## Rattus norvegicus Hsph1 – Heat shock protein 105 kDa

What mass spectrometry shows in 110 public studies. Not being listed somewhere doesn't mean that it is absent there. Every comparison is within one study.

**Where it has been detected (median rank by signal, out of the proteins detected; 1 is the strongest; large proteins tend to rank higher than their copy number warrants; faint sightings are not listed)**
neurointermediate lobe of pituitary: no. 130 of 7400 (2 studies, 110 to 150)
lateral septum: no. 110 of 3800 (1 study)
astrocytes: no. 110 of 3700 (1 study)
RCS cells: no. 160 of 3400 (1 study)
INS-1 cells: no. 190 of 5000 (1 study)
heart primordium: no. 240 of 7200 (1 study)
ependymal cells: no. 94 of 1100 (1 study)
frontal cortex: no. 220 of 5800 (2 studies, 94 to 350)
primitive heart tube: no. 280 of 7100 (1 study)
medial amygdala: no. 250 of 4500 (1 study)
hippocampus: no. 250 of 4200 (10 studies, middle half 190 to 300)
medial prefrontal cortex: no. 260 of 4500 (1 study)
cortical neurons: no. 240 of 3300 (2 studies, 220 to 260)
neocortex: no. 270 of 3300 (1 study)
cardiomyocyte-neuron co-culture: no. 250 of 2500 (1 study)
cerebellar white matter: no. 350 of 4900 (1 study)
INS-1 832/13 cells: no. 300 of 3200 (1 study)
INS-1E cells: no. 440 of 6300 (2 studies, 110 to 760)
visual cortex: no. 290 of 1900 (1 study)
cultured neuronal cells: no. 550 of 6300 (1 study)
cerebral cortex: no. 440 of 3900 (1 study)
trigeminal ganglion: no. 490 of 4800 (1 study)
nucleus accumbens: no. 560 of 5900 (2 studies, 300 to 810)
brain: no. 410 of 3200 (9 studies, middle half 210 to 420)
cardiac fibroblasts: no. 410 of 2800 (1 study)
cerebellum molecular layer: no. 580 of 5100 (1 study)
PC12 cells: no. 480 of 3600 (3 studies, 180 to 740)
C6 cells: no. 300 of 1300 (1 study)
thymus: no. 520 of 3800 (1 study)
spinal cord: no. 680 of 5500 (4 studies, 550 to 750)
NR8383 cells: no. 620 of 3700 (2 studies, 490 to 760)
right atrium: no. 780 of 5700 (1 study)
cardiomyocytes: no. 620 of 3500 (4 studies, 340 to 840)
left atrium: no. 800 of 5600 (1 study)
spinal dorsal horn: no. 500 of 1700 (1 study)
oligodendrocyte precursor cells: no. 720 of 3400 (1 study)
right ventricle: no. 930 of 5300 (1 study)
left ventricle: no. 950 of 5400 (1 study)
bronchoalveolar lavage fluid: no. 280 of 470 (1 study)
NR8383 macrophages: no. 510 of 1300 (1 study)
R28 cells: no. 930 of 4200 (1 study)
liver: no. 830 of 3300 (13 studies, middle half 610 to 910)
cochlea: no. 700 of 2000 (1 study)
spleen: no. 800 of 2600 (1 study)
ovary: no. 770 of 2400 (1 study)
kidney: no. 1000 of 4000 (6 studies, 780 to 1800)
Sertoli cells: no. 1100 of 4400 (1 study)
cerebrospinal fluid: no. 560 of 990 (1 study)
urine: no. 780 of 1900 (1 study)
heart: no. 1200 of 4100 (10 studies, middle half 1100 to 1600)
prostate: no. 1200 of 3900 (1 study)
lung: no. 1400 of 5100 (3 studies, 1200 to 1400)
heart ventricle: no. 960 of 2100 (1 study)
spermatids: no. 1400 of 4200 (1 study)
kidney tubules: no. 1700 of 5900 (1 study)
spermatocytes: no. 1500 of 4300 (1 study)
bone marrow mesenchymal stromal cells: no. 2000 of 7300 (1 study)
primary hepatocytes: no. 1100 of 2200 (1 study)
heart left ventricle: no. 1400 of 3300 (4 studies, 440 to 1700)
skeletal muscle: no. 1400 of 2600 (2 studies, 1100 to 1800)
testis: no. 1800 of 2900 (3 studies, 1600 to 2100)
glomerulus: no. 2600 of 6200 (1 study)
submandibular gland: no. 2300 of 4700 (1 study)
atrial cardiomyocytes: no. 2800 of 4400 (1 study)

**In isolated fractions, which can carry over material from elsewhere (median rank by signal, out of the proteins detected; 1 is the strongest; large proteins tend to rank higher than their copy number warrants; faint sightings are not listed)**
hippocampus, synaptoneurosomes: no. 110 of 3800 (1 study)
prefrontal cortex, cytosol: no. 65 of 1200 (2 studies)
prefrontal cortex, synaptosol: no. 60 of 850 (1 study)
frontal cortex, synaptosomes: no. 180 of 6700 (1 study)
cultured neurons, membranes: no. 120 of 2300 (1 study)
prefrontal cortex, non-synaptic mitochondria: no. 94 of 960 (1 study)
INS-1E cells, cytoplasm: no. 400 of 6800 (1 study)
hippocampus, synaptosomes: no. 230 of 2100 (1 study)
prefrontal cortex, synaptosomes: no. 240 of 1800 (1 study)
L6 myoblasts, membranes: no. 470 of 6200 (1 study)
striatum, membranes: no. 300 of 2400 (1 study)
PC12 cells, culture medium: no. 370 of 1600 (2 studies, 280 to 460)
cultured neuronal cells, culture medium: no. 750 of 2900 (1 study)

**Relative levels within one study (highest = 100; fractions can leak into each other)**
brain 100, kidney 40, liver 38, spleen 27, down to testis 8
kidney 100, lung 54, skeletal muscle 34, testis 33
fractions of INS-1E cells: cytoplasm 100, whole 37, membranes 4, nucleus 3

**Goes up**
angiotumoroids of primary rat breast tumor cells co-cultured with adipose-derived microvascular fragments in low-attachment culture vs spheroids of primary rat breast tumor cells grown in low-attachment culture | angiotumoroid (tumor cells plus microvascular fragments) vs tumor cell spheroid | 2x (n=4)
hearts of young Sprague-Dawley rats, males and females pooled | doxorubicin vs saline | 2x (n=6)
ventricular heart tissue of 3-week-old rats | Rbm20 knockout vs wild type | 1.6x (n=8)
membrane-enriched fraction of rat L6 myoblast cell line differentiated into myotubes | 1 day of differentiation vs undifferentiated myoblasts | 1.4x (n=3)
membrane-enriched fraction of rat L6 myoblast cell line differentiated into myotubes | 3 days of differentiation vs undifferentiated myoblasts | 1.4x (n=3)
membrane-enriched fraction of rat L6 myoblast cell line differentiated into myotubes | 7-day myotubes vs undifferentiated myoblasts | 1.5x (n=3)

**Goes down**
rat RCS chondrosarcoma cells | Torin1 vs untreated, Fam134a knockout | 1.5x (n=4)

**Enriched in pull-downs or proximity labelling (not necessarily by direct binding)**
anti-AKAP2 immunoprecipitations from primary rat cardiac fibroblasts | AKAP2 immunoprecipitation vs control IgG | 160x (n=3)
anti-FLAG pull-downs from rat INS-1E cells transfected with Flag-TSC22D1 or empty Flag vector vs anti-FLAG pull-downs from rat INS-1E cells transfected with empty Flag vector | Flag-TSC22D1 pull-down vs Flag vector control, both at 2 mM glucose | 12x (n=3)

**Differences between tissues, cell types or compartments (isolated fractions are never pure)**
Rattus norvegicus | brain vs liver | 2x higher (n=3)
femoral bone tissue of rats | defect callus with scaffold vs contralateral bone, diabetic rats, 21 days | 1.5x lower (n=4)
Rattus norvegicus INS-1E cells | cytoplasm vs total lysate | 2.1x higher (n=3)
Rattus norvegicus INS-1E cells | membrane fraction vs total lysate | 10x lower (n=3)
Rattus norvegicus INS-1E cells | nucleus vs total lysate | 12x lower (n=3)
Rattus norvegicus | kidney vs lung | 2.9x higher (n=8, technical repeats)
Rattus norvegicus | tubules vs glomeruli, after ex vivo perifusion | 2.6x higher (n=3)
Rattus norvegicus | liver vs brain | 2.8x lower (n=8, technical repeats)
Rattus norvegicus | lung vs kidney | 2x lower (n=4)
Rattus norvegicus | skeletal muscle vs liver, both fresh frozen | 1.8x lower (n=4)
Rattus norvegicus | leg muscle vs kidney | 2.7x lower (n=4)
Rattus norvegicus | testis vs liver, both fresh frozen | 3.8x lower (n=4)
Rattus norvegicus | testis vs kidney | 2.9x lower (n=4)

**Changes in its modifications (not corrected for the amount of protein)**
S558 phosphorylation (Q66HA8): differentiated rat L6 myotubes | hyperosmotic stress vs untreated | 2.6x lower (n=3)